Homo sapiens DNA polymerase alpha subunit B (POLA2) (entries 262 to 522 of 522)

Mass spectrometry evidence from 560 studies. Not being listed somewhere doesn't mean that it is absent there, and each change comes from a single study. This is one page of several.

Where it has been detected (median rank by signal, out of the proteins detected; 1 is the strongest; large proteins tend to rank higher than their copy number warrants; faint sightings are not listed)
SH-SY5Y cells | rank 4100 of 7500 (11 studies, middle half 3500 to 4200)
Huh7 cells (Homo sapiens with MERS coronavirus) | rank 3900 of 6900 (1 study)
SK-MEL-239 cells | rank 3200 of 4700 (1 study)
N/TERT keratinocytes | rank 3200 of 4700 (1 study)
NCI-H2030 cells | rank 3700 of 6200 (1 study)
MEG-01 cells | rank 4000 of 7400 (1 study)
U-87 MG cells | rank 4200 of 7900 (2 studies, 3000 to 5400)
A549-hACE2 cells (Homo sapiens with Severe acute respiratory syndrome coronavirus 2) | rank 3900 of 6700 (1 study)
cancer-associated fibroblasts | rank 3800 of 6400 (1 study)
OE33 cells | rank 3600 of 5500 (1 study)
K029A cells | rank 3900 of 6600 (1 study)
DKFZ-BT66 cells | rank 3700 of 5700 (1 study)
TT cells | rank 4400 of 8100 (1 study)
HCCLM3 cells | rank 3700 of 5800 (1 study)
HT-29 cells | rank 4500 of 8300 (4 studies, 3500 to 5700)
MCF7 and T47D cells | rank 4200 of 7400 (1 study)
KM12L4a cells | rank 3700 of 5600 (1 study)
A549-hACE2 cells | rank 4000 of 6700 (1 study)
Calu-3 cells | rank 4200 of 7400 (1 study)
iPSC-derived microglia | rank 4000 of 6700 (2 studies, 3800 to 4200)
bone marrow plasma cells | rank 3800 of 5900 (1 study)
brain endothelial cells | rank 4600 of 8500 (1 study)
Calu-3 cells (Homo sapiens with Severe acute respiratory syndrome coronavirus 2) | rank 4300 of 7400 (1 study)
A375R cells | rank 3800 of 5600 (1 study)
Ewing sarcoma cells | rank 4300 of 7300 (1 study)
medulloblastoma | rank 4400 of 7700 (2 studies, 3800 to 5000)
MDA-MB-231 cells | rank 4300 of 7300 (8 studies, middle half 3000 to 4500)
AML cells | rank 4100 of 6600 (1 study)
Huh7 cells (Homo sapiens with SARS coronavirus) | rank 4100 of 6500 (1 study)
VCaP cells | rank 4000 of 6300 (2 studies, 3400 to 4600)
OV231 cells | rank 4300 of 7200 (1 study)
OVCAR-3 cells | rank 4800 of 8700 (2 studies, 4600 to 5000)
DKFZ-BT40 cells | rank 3900 of 5600 (1 study)
AsPC-1 cells | rank 4300 of 6700 (1 study)
WM239A cells | rank 4500 of 7200 (1 study)
lentoid bodies | rank 4900 of 8700 (1 study)
aortic endothelial cells | rank 4900 of 8600 (1 study)
gastric cancer cell lines | rank 4600 of 7500 (1 study)
NCI-H292 cells | rank 4100 of 6000 (1 study)
iPSC-derived cardiac cells | rank 4400 of 6800 (1 study)
fibroblasts (Homo sapiens with Murine respirovirus) | rank 4600 of 7300 (1 study)
THP-1 macrophages | rank 4300 of 6300 (2 studies, 3800 to 4900)
kidney endothelial cells | rank 5000 of 8500 (1 study)
HPAC cells | rank 4300 of 6100 (1 study)
KCNR cells | rank 5100 of 8700 (1 study)
PSN1 cells | rank 5200 of 8900 (1 study)
KM12 cells | rank 4500 of 6700 (1 study)
HepG2 cells | rank 5000 of 8200 (9 studies, middle half 4700 to 5400)
medulloblastoma tumor | rank 5100 of 8300 (1 study)
iPSC-derived neuronal cells | rank 4900 of 7600 (1 study)
MCF10A cells | rank 4800 of 7300 (2 studies, 4600 to 4900)
LPS141 cells | rank 4600 of 6600 (1 study)
MEL202 R625G-DEG cells | rank 5100 of 7900 (1 study)
fibroblasts (Homo sapiens with Human betaherpesvirus 5) | rank 4700 of 6900 (1 study)
iPSC-derived endothelial cells | rank 4700 of 6700 (1 study)
lung endothelial cells | rank 5300 of 8500 (1 study)
HMy2.C1R cells | rank 5000 of 7700 (1 study)
placenta barrier model | rank 4900 of 7000 (1 study)
iPSC-derived macrophages | rank 5600 of 9100 (1 study)
THP-1 macrophages (Homo sapiens with Vaccinia virus) | rank 5000 of 7200 (1 study)
HUVEC | rank 5500 of 8500 (1 study)
ovarian tumor | rank 5700 of 8900 (1 study)
colorectal tumor | rank 6200 of 10000 (1 study)
head and neck squamous cell carcinoma tumor | rank 6300 of 9200 (1 study)

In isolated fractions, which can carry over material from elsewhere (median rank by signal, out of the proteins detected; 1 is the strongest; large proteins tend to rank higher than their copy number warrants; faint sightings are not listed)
naive pluripotent stem cells, chromatin | rank 580 of 5600 (1 study)
HEK293 cells, polysome fractions 11-20 | rank 400 of 2300 (1 study)

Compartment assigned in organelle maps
cytosol (UniProt gives nucleus) | Flp-In 293 cells
nucleus | NCI-H2009 cells

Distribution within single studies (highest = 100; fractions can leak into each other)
embryoid bodies 100, induced pluripotent stem cells 91, foreskin fibroblasts 50
embryonic stem cells 100, embryoid bodies 87, foreskin fibroblasts 55
U-937 cells 100, SD-1 cells 86, RS4;11 cells 82, OCI-AML2 cells 82, down to ME-1 cells 36
SH-4 cells 100, SK-MEL-1 cells 72, RPMI-7951 cells 67, SK-MEL-3 cells 43, down to G-361 cells 33
KYSE-270 cells 100, COR-L24 cells 76, SU.86.86 cells 53, TT cells 46
HEK293T cells 100, Jurkat cells 71, CAL-33 cells 51, SK-N-AS cells 35
HLE cells 100, PH5CH hepatocytes 86, HLF cells 79, HuH-6 cells 54, down to HepG2 cells 18
MIA PaCa-2 cells 100, PANC-1 cells 67, SW1990 cells 52, AsPC-1 cells 33, down to HPAC cells 30
HEK293 cells 100, K562 cells 77, U2OS cells 74, A549 cells 66, down to HepG2 cells 4
HLE cells 100, PH5CH cells 85, HLF cells 79, PH5CM-LTb1 cells 66, down to HepG2 cells 18

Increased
22Rv1 prostate cancer cells vs benign RWPE-1 cells, both in MEM, in human 22Rv1 prostate cancer cells vs human RWPE-1 benign prostate epithelial cells: 1.6x (n=3)
EBV infection (2 days) vs uninfected, in primary B cells isolated from human peripheral blood and cultured: 2.3x (n=3)
EBV infection (4 days) vs uninfected, in primary B cells isolated from human peripheral blood and cultured: 5.8x (n=3)
EBV infection (7 days) vs uninfected, in primary B cells isolated from human peripheral blood and cultured: 6.1x (n=3)
EBV infection (14 days) vs uninfected, in primary B cells isolated from human peripheral blood and cultured: 5.3x (n=3)
EBV infection (28 days) vs uninfected, in primary B cells isolated from human peripheral blood and cultured: 3.8x (n=3)
heat shock vs control, in crude chromatin fraction of human HEK293 cells: 2.3x (n=3)
heat shock followed by recovery vs control, in crude chromatin fraction of human HEK293 cells: 2.1x (n=3)
AIFM1 knockout vs wild type, in AIFM1 complex size-exclusion fractions (100-200 kDa) of lysates from human HEK293T cells: 1.6x (n=4)
10 h (G2) vs 0 h after release from palbociclib arrest, in human hTERT-RPE-1 cells synchronised with palbociclib: 1.5x (n=2)
15 h (M/early G1) vs 0 h after release from palbociclib arrest, in human hTERT-RPE-1 cells synchronised with palbociclib: 1.6x (n=2)
ATG12 knockout vs wild type, in day-12 induced neurons derived from human H9 embryonic stem cells: 1.5x (n=3)
iPSC 201B7 vs parental dermal fibroblasts, in human induced pluripotent stem cells 201B7 vs human dermal fibroblasts HDF1388 in culture: 12x (n=3)
passage 0 vs day 17 of differentiation, in human induced pluripotent stem cells differentiated into keratinocytes in culture: 1.7x (n=5)
day 1 vs day 0 of doxycycline-induced NGN3 differentiation, in human NGN3-inducible iPSC-derived neurons (NGN3m line) differentiated in culture: 1.5x (n=3)
HSV-1 (MOI 1, 5 days) vs mock infection, in human iPSC-derived (KOLF2.1J) neurons differentiated for 21 days: 1.5x (n=3)
squamous cell carcinoma vs adenocarcinoma, in early-stage non-small cell lung cancer tumours: 1.3x (n=32)
large cell neuroendocrine carcinoma vs adenocarcinoma, in early-stage non-small cell lung cancer tumours: 2.2x (n=10)
co-culture with neural progenitor cells vs spheroids alone, in human MCF-7 breast cancer cells FACS-sorted from 3D spheroids: 1.4x (n=4)
3 nM carfilzomib (16 h) vs DMSO, in human OPM2 multiple myeloma cells: 1.5x (n=3)
fragile X syndrome vs control, in neurons differentiated from human pluripotent stem cells: 1.8x (n=4)
48 h after enzymatic dissociation vs undissociated monolayer, in human induced pluripotent stem cell-derived retinal pigment epithelium monolayers: 2.8x (n=3)
temozolomide for 6 days vs untreated, in human U251 glioblastoma cells under continuous temozolomide treatment: 1.7x (n=5)

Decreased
6 Gy irradiation (48 h) vs untreated, in PBRM1 knockout cells, in human 1BR3-hTERT immortalized fibroblasts: 4.4x (n=2)
riboflavin-deficient vs 1 µM riboflavin medium, 144 h, in human A375 melanoma cells: 1.6x (n=5)
RTCB knockout vs non-targeting control, both pre-treated with interferon alpha, in human A549 lung adenocarcinoma cells pre-treated with interferon alpha: 1.6x (n=4)
bleomycin (60 ug/mL, 72 h) vs DMSO control, in human A549 lung adenocarcinoma cells: 4.2x (n=5)
dexamethasone (1 µM, 48 h) vs untreated, in human A549 lung adenocarcinoma cells: 2.3x (n=4)
cisplatin vs dimethylformamide vehicle, in human A549 lung carcinoma cells: 2.1x (n=5)
3D culture vs 2D adherent culture, control shGFP cells, in human A673 Ewing sarcoma cells: 1.3x (n=3)
doxycycline-induced EWSR1-FLI1 knockdown vs untreated, in human A673 Ewing sarcoma cells with doxycycline-inducible EWSR1-FLI1 shRNA: 1.5x (n=3)
20 µM E2 vs untreated, in human BT474 breast cancer cells: 2.3x (n=4)
tazemetostat vs DMSO, wild-type HIV-1 infection, in human CD4+ T cells infected in vitro with wild-type HIV-1: 1.6x (n=6)
doxycycline-induced EWSR1-ERG knockdown vs untreated, in human CHLA-25 Ewing sarcoma cells with doxycycline-inducible EWSR1-ERG shRNA: 1.7x (n=3)
differentiated cells vs stem cells, in differentiated epithelial cells of human colon organoids grown in vitro vs stem cells of human colon organoids grown in vitro: 2x (n=3)
interferon gamma (600 ng/ml, 48 h) vs DMSO vehicle control, in colorectal cancer patient-derived organoid cells expanded in culture: 1.7x (n=3)
cortical organoids (IDMA medium) vs undifferentiated iPSCs, in 10-week cortical organoids differentiated from human induced pluripotent stem cells vs human induced pluripotent stem cells (UCLiOO017-A-1 line): 9.6x (n=3)
covalent PIN1 inhibitor CL41 vs DMSO, in cultured human cells: 1.4x (n=2)
Torin plus ATR inhibitor vs Torin alone, in cultured human cells (FamB set): 1.4x (n=4)
STM METTL3 inhibitor vs DMSO, in cultured human cells: 1.3x (n=4)
14 days of differentiation (PBS) vs undifferentiated, in human neural stem cells differentiated in culture for 14 days vs human neural stem cells in culture: 1.7x (n=3)
doxycycline-induced EWSR1-FLI1 knockdown vs untreated, in human EW-22 Ewing sarcoma cells with doxycycline-inducible EWSR1-FLI1 shRNA: 1.8x (n=3)
5 µM FRB44 vs untreated, in patient-derived GNS166 glioma stem cells cultured as adherent neural stem cell cultures: 1.7x (n=4)
5 µM FRB56 vs untreated, in patient-derived GNS166 glioma stem cells cultured as adherent neural stem cell cultures: 1.6x (n=4)
gefitinib-resistant HCC827/GR vs parental HCC827, in human HCC827 lung adenocarcinoma cells: 2.7x (n=3)
40 µM berberine vs DMSO control, in human HCT116 colon cancer cells: quantified only in control (n=3, technical repeats)
indisulam (24 h) vs DMSO, in human HCT116 cells: 1.7x (n=6)
MRPS31 knockout vs wild type, in human HEK293 cells: 1.5x (n=4)
chronic heat stress 39 °C for 1 day vs 37 °C, Hsp90α knockout, in human HEK293T cells: 1.6x (n=3)
DMAC1 knockout vs wild type, in human HEK293T cells: 1.5x (n=3)
narciclasine (24 h) vs DMSO, in human HMC3 microglial cells: 1.9x (n=3)
miR-940 overexpression vs control pre-miR transfection, in human HT-1080 fibrosarcoma cells: quantified only in control miR (n=4)
PHD2 and GSTP1 double knockout vs control, in human HT29 colorectal cancer cells: 2.6x (n=3)
ionizing radiation-induced senescence vs proliferating cells, in human hTERT RPE-1 retinal pigment epithelial cells: 6.2x (n=4)
10 µM DUBTAC A1 (48 h) vs DMSO, in human Huh7 cells: 1.6x (n=3)
Zika virus infection vs mock, in empty-vector control cells, in human Huh7.5 hepatoma cells transduced with lentivirus: 3.1x (n=4)
dengue virus 2 infection vs mock, in empty-vector control cells, in human Huh7.5 hepatoma cells transduced with lentivirus: 3.3x (n=5)
replicative senescent vs proliferative, in NP-40-insoluble fraction of human IMR90 lung fibroblasts: 2.4x (n=4)
replicative senescent vs proliferative, both ATP-supplemented, in NP-40-insoluble fraction of human IMR90 lung fibroblasts: 2.3x (n=4)
replicative senescent vs proliferative, in NP-40-soluble fraction of human IMR90 lung fibroblasts: 2x (n=4)
replicative senescent vs proliferative, both ATP-supplemented, in NP-40-soluble fraction of human IMR90 lung fibroblasts: 1.9x (n=4)
replicative senescent vs proliferative, in total lysate of human IMR90 lung fibroblasts: 2x (n=4)
Inflachromene (5 days) vs untreated, in proliferative early-passage human IMR90 lung fibroblasts: 5.7x (n=3)
DMAG-17 (3 days) vs untreated, in proliferative early-passage human IMR90 lung fibroblasts: 2.2x (n=3)
serum starvation (0.01% FBS, 1 day) vs complete medium, in proliferative early-passage human IMR90 lung fibroblasts: 5x (n=3)
hydrogen peroxide (2 h, lysed 24 h later) vs untreated, in proliferative early-passage human IMR90 lung fibroblasts: 2.2x (n=3)
induced hepatocytes vs iPSCs, both control, in induced hepatocytes differentiated from human iPSCs in culture vs human induced pluripotent stem cells: quantified only in iPSC control (n=5)
Ngn2-induced neurons (18 days) vs hiPSCs, in human hiPSC-derived Ngn2-induced neurons vs human hiPSCs: 7.6x (n=2)
day 12 vs day 0 of neuronal differentiation, in H9 human embryonic stem cells differentiating into induced neurons by NGN2 induction: 1.5x (n=2)
day 7 of neuronal induction vs undifferentiated iPSCs, in human iPSC-derived cells carrying doxycycline-inducible NGN2, cultured feeder-free: 7.7x (n=3)
day 14 of neuronal induction vs undifferentiated iPSCs, in human iPSC-derived cells carrying doxycycline-inducible NGN2, cultured feeder-free: 3.4x (n=3)
day 17 of differentiation vs day 0, in human induced pluripotent stem cells differentiated into keratinocytes in culture: 3.6x (n=5)
day 7 of neuronal differentiation vs undifferentiated iPSCs, in human KOLF2.1J iPSCs differentiated into neurons in culture: 7.7x (n=5)
day 10 of neuronal differentiation vs undifferentiated iPSCs, in human KOLF2.1J iPSCs differentiated into neurons in culture: 9x (n=5)
day 14 of neuronal differentiation vs undifferentiated iPSCs, in human KOLF2.1J iPSCs differentiated into neurons in culture: 9.5x (n=5)
day 28 of neuronal differentiation vs undifferentiated iPSCs, in human KOLF2.1J iPSCs differentiated into neurons in culture: quantified only in day 0 (n=5)
day 4 of differentiation vs day 0 iPSCs, in human Ff-I01 iPSCs differentiated into hepatocyte-like cells in 2D culture: 2.7x (n=2)
day 7 of differentiation vs day 0 iPSCs, in human Ff-I01 iPSCs differentiated into hepatocyte-like cells in 2D culture: 4.2x (n=3)
day 9 of differentiation vs day 0 iPSCs, in human Ff-I01 iPSCs differentiated into hepatocyte-like cells in 2D culture: 4.6x (n=3)
day 11 of differentiation vs day 0 iPSCs, in human Ff-I01 iPSCs differentiated into hepatocyte-like cells in 2D culture: 6.6x (n=3); this study has 3 more such comparisons
apical-out suspension culture vs Matrigel culture, both in differentiation medium for 6 days, in human jejunal enteroids derived from adult stem cells: quantified only in Matrigel enteroids (n=4)
pitavastatin (24 h) vs DMSO, in BRAF-inhibitor resistant cells, in human K029A melanoma cells: 1.3x (n=3)
PMA vs untreated, in SNORD127-inactivated cells, in human K562 cells with SNORD127 gene inactivated: 1.7x (n=3)
PMA vs untreated, in SNORD98-inactivated cells, in human K562 cells with SNORD98 gene inactivated: 1.8x (n=4)
PMA vs untreated, in SNORD91A-inactivated cells, in human K562 cells with SNORD91A gene inactivated: 2.8x (n=4)
heat shock (1 h recovery) vs mock shock, in NP-40-soluble proteins of human K562 cells: 1.4x (n=3)
differentiation day 1 (24 h) vs proliferating myoblasts (day -1), in immortalized human KM155C25 skeletal muscle satellite cells: 2x (n=3)
differentiation day 2 (48 h) vs proliferating myoblasts (day -1), in immortalized human KM155C25 skeletal muscle satellite cells: 2.7x (n=3)
differentiation day 3 (72 h) vs proliferating myoblasts (day -1), in immortalized human KM155C25 skeletal muscle satellite cells: 3x (n=3)
differentiation day 4 (96 h) vs proliferating myoblasts (day -1), in immortalized human KM155C25 skeletal muscle satellite cells: 3.2x (n=3)
10 nM R1881 vs ethanol vehicle, in human LNCaP cells grown in charcoal-stripped serum medium: 3.7x (n=3)
compound T (48 h) vs DMSO, in human LNCaP cells: 1.8x (n=3)
day 15 of differentiation vs day 0, wild type, in human LUHMES cells differentiated towards neurons in culture: 4.9x (n=3)
TGF-β1 (10 days) vs untreated, in human MCF10A cells: 1.5x (n=2)
STARD7 shRNA knockdown vs control shRNA, in human MCF7 breast cancer cells: 2.2x (n=3)
palbociclib (7 days) vs DMSO, in serum-containing medium, in human MDA-MB-231 breast cancer cells: 2.3x (n=2)
palbociclib (7 days) vs DMSO, serum-free medium for the last 24 h, in human MDA-MB-231 breast cancer cells: 2.4x (n=3)
doxycycline-induced CTTN knockdown vs uninduced, in Mel-167 circulating melanoma tumor cell line with doxycycline-inducible CTTN shRNA: 1.8x (n=3)
palbociclib (24 h) vs DMSO, in human MM.1S multiple myeloma cells: 1.7x (n=2)
YKL-06-102 (24 h) vs DMSO, in human MM.1S multiple myeloma cells: 1.6x (n=2)
100 nM crenolanib vs DMSO control, in human MOLM-14 acute myeloid leukemia cells: 1.4x (n=3)
crenolanib plus HPI-1 combination vs DMSO control, in human MOLM-14 acute myeloid leukemia cells: 1.6x (n=3)
ALKAL2 with lorlatinib vs ALKAL2 alone, 24 h, in human NB1 neuroblastoma cells: 1.5x (n=2)
doxycycline-induced CDS2 knockout vs DMSO vehicle, in human OMM2.5 uveal melanoma cells expressing Cas9 with a doxycycline-inducible CDS2 sgRNA: 2.4x (n=3)
RMC-7977 (168 h) vs DMSO, in human PANC-1 pancreatic cancer cells: 2.1x (n=3)
sotorasib (3 days) vs DMSO, in human pancreatic ductal adenocarcinoma cells: 1.6x (n=3)
sotorasib (5 days) vs DMSO, in human pancreatic ductal adenocarcinoma cells: 2x (n=3)
day 59 duct-like organoids vs day 13 pancreatic progenitors, in pancreatic cells differentiated in vitro from human embryonic stem cell line HUES8: 1.7x (n=3)
compound T (48 h) vs DMSO, in human PC3 cells: 2.4x (n=3)
β-boswellic acid (50 µM, 48 h) vs untreated, in human PC-3 prostate cancer cells: 2x (n=3)
JNJ-64619178 plus indisulam (96 h) vs DMSO, in human PSN1 pancreatic cancer cells: 1.8x (n=8)
day 3 vs day 0 of neuronal induction, 2D culture, in human ReNcell neural stem cells differentiated into neurons: 3.6x (n=2)
day 8 vs day 0 of neuronal induction, 2D culture, in human ReNcell neural stem cells differentiated into neurons: 4.4x (n=2)
day 18 vs day 0 of neuronal induction, 2D culture, in human ReNcell neural stem cells differentiated into neurons: 3.9x (n=2)
palbociclib 6 days vs 2 days, in human RPE1 cells arrested in G1 with palbociclib: 2.1x (n=3)
FT671 vs DMSO, undifferentiated, in human SH-SY5Y neuroblastoma cells: 2.7x (n=3)
retinoic acid in 10% FBS for 6 days vs undifferentiated, in human SH-SY5Y neuroblastoma cells: 2x (n=3)
retinoic acid then retinoic acid plus TPA in 10% FBS for 6 days vs undifferentiated, in human SH-SY5Y neuroblastoma cells: 3.7x (n=3)
retinoic acid in 3% FBS for 6 days vs undifferentiated, in human SH-SY5Y neuroblastoma cells: 1.7x (n=3)
retinoic acid then retinoic acid plus TPA in 3% FBS for 6 days vs undifferentiated, in human SH-SY5Y neuroblastoma cells: 2x (n=3)
differentiation for 10 days vs undifferentiated, wild type, in human SH-SY5Y neuroblastoma cells: 6.9x (n=3)
hypoxia vs normoxia, both at pH 6.4, in human SW1222 colorectal cancer cells: 1.9x (n=3)
acidic pH 6.4 vs pH 7.4, both in hypoxia, in human SW1222 colorectal cancer cells: 1.8x (n=3)
Pladienolide B (1.5 nM, 48 h) vs untreated, in human SW620 colorectal adenocarcinoma cells: 1.3x (n=3)
PMA-differentiated M0 macrophages vs undifferentiated THP-1 monocytes, in PMA-differentiated human THP-1 macrophages vs human THP-1 cells: 3.2x (n=3)
Nutlin-3a (24 h) vs DMSO, in RFX7 knock-out cells, in human U2OS osteosarcoma cells: 2.2x (n=10)
1 mM glyoxal (48 h) vs untreated, in primary human umbilical vein endothelial cells (HUVEC): 2x (n=4)
TBXT-inhibiting DARPin D4 vs control DARPin E3_5, both with non-targeting sgRNA, in human UM-Chor1 chordoma cells expressing Cas9: 2x (n=3)
TBXT-inhibiting DARPin D4 vs control DARPin E3_5, both with IGFBP3 knockout, in human UM-Chor1 chordoma cells expressing Cas9: 1.9x (n=3)
100 mM ethanol for 48 h vs untreated, in human VL-17A cells (HepG2 derivative overexpressing alcohol dehydrogenase and CYP2E1): 1.7x (n=5)
aging vs control, in human WI-38 fibroblast cells: 5.1x

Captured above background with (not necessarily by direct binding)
ARNTL pull-down vs IgG, enzalutamide-resistant 42D cells, in RIME pull-downs from human 42D enzalutamide-resistant prostate cancer cells: quantified only in ARNTL 42D (n=4)
BirA*-TLK2 pull-down vs BirA* alone, in streptavidin pull-downs of biotinylated proteins from human AD-293 cells transiently expressing BirA* fusions, grown with biotin: 2.2x (n=9)
StcE E447D pull-down vs unenriched lysate, in StcE E447D mucin pull-downs from human Capan-2 pancreatic cancer cell lysate vs human Capan-2 pancreatic cancer cell lysate: 44x (n=3)
RAF1 catalytic domain-TurboID vs GFP-TurboID, both serum starved for 20 h, in streptavidin pull-downs of biotinylated proteins from human cells with doxycycline-inducible TurboID fusions: 2.7x (n=3)
RAF1 catalytic domain-TurboID vs GFP-TurboID, both amino acid starved for 30 min, in streptavidin pull-downs of biotinylated proteins from human cells with doxycycline-inducible TurboID fusions: 2.2x (n=3)
BioID2-RPA3 pull-down vs parental cells without bait, untreated, in streptavidin pull-downs of biotinylated proteins from human HEK293 Flp-In T-REx cells: quantified only in RPA3 untreated (n=3)
TwinStrep-AMPK alpha1 pull-down vs vector control pull-down, in Strep affinity pull-downs from human HEK293T cells: 5.4x (n=3)
Af1521 beads vs empty beads, with macrodomain 1 mutant PARP14 expressed, in Af1521 macrodomain pull-downs from human HEK293T cells expressing YFP-PARP14 vs empty control-bead pull-downs from human HEK293T cells expressing YFP-PARP14: 3.1x (n=5, technical repeats)
Flag-Tet2CD pull-down vs empty vector pull-down, in anti-FLAG pull-downs from human SW620 colon cancer cells: quantified only in SW620 Tet2CD (n=3, technical repeats)

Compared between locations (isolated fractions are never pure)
fibroblasts vs iPSCs, in Homo sapiens: 1.8x lower (n=3)
foreskin fibroblasts vs H9 embryonic stem cells, in Homo sapiens: 1.8x lower (n=3)
foreskin fibroblasts vs HS980 embryonic stem cells, in Homo sapiens: 1.5x lower (n=3)
immortalized HCMEC/D3 cells vs primary HBMVEC, in Homo sapiens: 1.7x higher (n=3)
nuclear fraction vs cytoplasmic fraction, in Homo sapiens HEK293F cells: 2.1x higher (n=4)
HepG2 cells vs PH5CH hepatocytes, in Homo sapiens: 4.7x lower (n=3)
HUVECs vs iPSCs, in Homo sapiens: 2.4x lower (n=3)

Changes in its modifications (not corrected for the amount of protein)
S126 phosphorylation (Q14181): vvDD-IL2 vaccinia virus infection vs mock, in human PANC-1 pancreatic carcinoma cells: 1.9x lower (n=4)
S141 phosphorylation (Q14181): okadaic acid vs untreated, in human retinal pigment epithelial cells: 1.4x lower (n=3)
S141 phosphorylation (Q14181): DYRK1A(WT)-SFB overexpression vs parental, in human RPE-1 retinal pigment epithelial cells: 1.9x lower (n=4)
S141 phosphorylation (Q14181): kinase-dead DYRK1A(K188R)-SFB vs wild-type DYRK1A-SFB overexpression, in human RPE-1 retinal pigment epithelial cells: 2.3x higher (n=4)
S141 phosphorylation (Q14181): ETC-159 (56 h) vs vehicle, in orthotopic xenograft tumours of human HPAF-II pancreatic cancer cells in NSG mice: 7.2x lower (n=5)
S147 phosphorylation (Q14181): 10% serum (10 min) vs untreated, in human BT-474 cells: 2.3x higher (n=4)
S147 phosphorylation (Q14181): overnight delay vs direct processing, both snap-frozen, in mononuclear cells from acute myeloid leukemia patient blood, snap-frozen: 3.3x lower (n=2)
S147 phosphorylation (Q14181): okadaic acid vs untreated, in human retinal pigment epithelial cells: 1.3x lower (n=3)
S152 phosphorylation (Q14181): 10% serum (10 min) vs untreated, in human BT-474 cells: 1.7x lower (n=4)
S152 phosphorylation (Q14181): okadaic acid vs untreated, in human retinal pigment epithelial cells: 1.5x lower (n=3)
S152 phosphorylation (Q14181): LB-100 (4 µM, 12 h) vs untreated, in human SW-480 colorectal adenocarcinoma cells: 1.7x lower (n=4)
S152 phosphorylation (Q14181): ETC-159 (56 h) vs vehicle, in orthotopic xenograft tumours of human HPAF-II pancreatic cancer cells in NSG mice: 7.2x lower (n=5)
T127 phosphorylation (Q14181): hypoxia and glucose deprivation vs normoxia and glucose-replete, in human 5637 bladder cancer cells: quantified only in 5637 normoxia (n=3)
T127 phosphorylation (Q14181): 30 min anti-IgM stimulation vs unstimulated, both with DMSO solvent, in human BL-2 Burkitt lymphoma cells: 1.5x lower (n=2)
T127 phosphorylation (Q14181): vvDD-IL2 vaccinia virus infection vs mock, in human PANC-1 pancreatic carcinoma cells: 1.5x lower (n=4)
T127 phosphorylation (Q14181): copanlisib plus subasumstat (24 h) vs vehicle control (24 h), in human pancreatic ductal adenocarcinoma cells: 2x lower (n=3)
T127 phosphorylation (Q14181): DYRK1B-SFB overexpression (doxycycline, 36 h) vs DYRK1B control line, in human RPE1 epithelial cells: 1.7x lower (n=2)
T127 phosphorylation (Q14181): DYRK1A(WT)-SFB overexpression vs parental, in human RPE-1 retinal pigment epithelial cells: 3.6x lower (n=4)
T127 phosphorylation (Q14181): kinase-dead DYRK1A(K188R)-SFB vs wild-type DYRK1A-SFB overexpression, in human RPE-1 retinal pigment epithelial cells: 4.2x higher (n=4)
T127 phosphorylation (Q14181): 8 days vs 0 min of differentiation, in human pluripotent stem cells differentiating into cerebral organoids: 1.5x lower (n=4)
T127 phosphorylation (Q14181): 10 µM ALGERNON (72 h) vs untreated, in human U251 glioblastoma cells: 1.7x higher (n=4)
T130 phosphorylation (Q14181): hypoxia and glucose deprivation vs normoxia and glucose-replete, in human 5637 bladder cancer cells: quantified only in 5637 normoxia (n=3)
T130 phosphorylation (Q14181): 30 min anti-IgM stimulation vs unstimulated, both with DMSO solvent, in human BL-2 Burkitt lymphoma cells: 1.9x lower (n=2)
T130 phosphorylation (Q14181): glucagon vs vehicle, in human hepatocellular carcinoma cells, phosphopeptide-enriched: 1.6x lower (n=4)
T130 phosphorylation (Q14181): 10% serum (10 min) vs untreated, in human ML-1 cells: 3x lower (n=4)
T130 phosphorylation (Q14181): vvDD-IL2 vaccinia virus infection vs mock, in human PANC-1 pancreatic carcinoma cells: 1.7x lower (n=4)
T130 phosphorylation (Q14181): copanlisib plus subasumstat (24 h) vs vehicle control (24 h), in human pancreatic ductal adenocarcinoma cells: 2x lower (n=3)
T130 phosphorylation (Q14181): okadaic acid vs untreated, in human retinal pigment epithelial cells: 1.4x higher (n=3)
T130 phosphorylation (Q14181): DYRK1B-SFB overexpression (doxycycline, 36 h) vs DYRK1B control line, in human RPE1 epithelial cells: 1.6x lower (n=2)
T130 phosphorylation (Q14181): DYRK1A(WT)-SFB overexpression vs parental, in human RPE-1 retinal pigment epithelial cells: 3.7x lower (n=4)
T130 phosphorylation (Q14181): kinase-dead DYRK1A(K188R)-SFB vs wild-type DYRK1A-SFB overexpression, in human RPE-1 retinal pigment epithelial cells: 4.7x higher (n=4)
T130 phosphorylation (Q14181): 4 days vs 0 min of differentiation, in human pluripotent stem cells differentiating into cerebral organoids: 1.5x lower (n=4)
T130 phosphorylation (Q14181): 8 days vs 0 min of differentiation, in human pluripotent stem cells differentiating into cerebral organoids: 2x lower (n=4)
T130 phosphorylation (Q14181): 10 µM ALGERNON (72 h) vs untreated, in human U251 glioblastoma cells: 1.8x higher (n=4)
T130 phosphorylation (Q14181): hypertonic shock for 5 min vs untreated control, in human WTC11 induced pluripotent stem cells in pluripotency medium: 2.9x lower (n=4)
T156 phosphorylation (Q14181): 30 min anti-IgM stimulation vs unstimulated, both with DMSO solvent, in human BL-2 Burkitt lymphoma cells: 1.6x lower (n=2)